Tyrosine-protein kinase receptor UFO (AXL), Macaca mulatta

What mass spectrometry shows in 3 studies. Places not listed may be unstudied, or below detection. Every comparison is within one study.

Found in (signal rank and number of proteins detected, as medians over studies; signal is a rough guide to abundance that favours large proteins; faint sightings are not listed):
cerebrospinal fluid; no. 410 of 750 (1 study)
thyroid gland; no. 3100 of 5000 (1 study)
uterus; no. 3400 of 4800 (1 study)
cecum; no. 4400 of 6500 (1 study)

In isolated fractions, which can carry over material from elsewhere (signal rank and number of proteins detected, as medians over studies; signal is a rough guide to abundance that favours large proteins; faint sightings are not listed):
amniotic fluid, depleted of abundant proteins; no. 360 of 1300 (1 study)

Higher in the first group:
gestation day 135 vs day 85, in albumin-depleted amniotic fluid from pregnant rhesus macaques: 1.5-fold (n=7)